Oryza sativa LOC_Os03g27320, Transthyretin family protein, expressed

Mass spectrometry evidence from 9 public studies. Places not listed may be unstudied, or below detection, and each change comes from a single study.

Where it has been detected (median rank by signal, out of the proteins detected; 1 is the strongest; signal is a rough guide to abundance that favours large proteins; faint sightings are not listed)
leaf (Oryza sativa with Magnaporthe oryzae) | no. 350 of 2300 (1 study)
seed | no. 1200 of 6000 (1 study)
leaf | no. 1700 of 7500 (5 studies, 600 to 3900)
anther | no. 1100 of 1600 (1 study)
cultured cells | no. 1300 of 1900 (1 study)
shoot | no. 2200 of 4300 (1 study)
shoot (Oryza sativa with Rhizoctonia solani) | no. 2200 of 4300 (1 study)
seedling | no. 2400 of 4200 (1 study)